## Proteins co-purifying with human CCT7 translated alone in rabbit reticulocyte lysate

CCT (TRiC) folds cytoskeletal and many other proteins inside a double ring of eight different subunits. Subunits synthesised without their partners remain unassembled and are marked for degradation. TwinStrep-tagged human CCT7 was made in rabbit reticulocyte lysate, affinity-purified on StrepTactin under native conditions and compared with mock translations; rabbit proteins carry human names.

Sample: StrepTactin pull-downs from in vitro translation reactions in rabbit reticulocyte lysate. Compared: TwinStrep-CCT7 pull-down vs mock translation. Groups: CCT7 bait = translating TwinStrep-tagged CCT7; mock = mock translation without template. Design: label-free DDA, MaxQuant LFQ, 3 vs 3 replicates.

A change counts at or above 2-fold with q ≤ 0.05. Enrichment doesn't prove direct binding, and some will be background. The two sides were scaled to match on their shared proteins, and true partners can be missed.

Of 138 proteins tested, 22 were enriched.

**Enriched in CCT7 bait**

| Symbol | Protein name | Fold | Same direction in |
| --- | --- | --- | --- |
| CCT7 | T-complex protein 1 subunit eta | 2300-fold | 3/3 |
| CCT2 | T-complex protein 1 subunit beta | 12-fold | 3/3 |
| TCP1 | T-complex protein 1 subunit alpha | 5.4-fold | 3/3 |
| CCT4 | T-complex protein 1 subunit delta | 4.5-fold | 3/3 |
| CAD | Multifunctional protein CAD | 4-fold | 3/3 |
| RPL6 | Large ribosomal subunit protein eL6 | 2.2-fold | 2/2 |

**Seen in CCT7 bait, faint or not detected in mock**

| Gene | Protein name | Replicates detected |
| --- | --- | --- |
| ZNRD2 | Protein ZNRD2 | 3/3 |
| ACTR1A | Alpha-centractin | 3/3 |
| HERC2 | E3 ubiquitin-protein ligase HERC2 | 3/3 |
| RPL8 | Large ribosomal subunit protein uL2 | 3/3 |
| DCTN4 | Dynactin subunit 4 | 3/3 |
| RPL21 | Large ribosomal subunit protein eL21 | 3/3 |
| RPL4 | Large ribosomal subunit protein uL4 | 3/3 |
| SQSTM1 | Sequestosome-1 | 3/3 |
| RPL10A | Large ribosomal subunit protein uL1 | 3/3 |
| KLHL26 | Kelch-like protein 26 | 3/3 |
| RPS19 | Small ribosomal subunit protein eS19 | 3/3 |
| RPS4X | Small ribosomal subunit protein eS4, X isoform | 3/3 |
| CAPZA1 | F-actin-capping protein subunit alpha-1 | 3/3 |
| NEURL4 | Neuralized-like protein 4 | 3/3 |
| RACK1 | Small ribosomal subunit protein RACK1 | 3/3 |
| RPL12 | Large ribosomal subunit protein uL11 | 3/3 |

HERC2 and its adaptor ZNRD2 were detected only with the bait. The dynactin components ACTR1A (the actin-related Arp1) and DCTN4 and the capping protein CAPZA1 also co-purify, as does the autophagy receptor SQSTM1.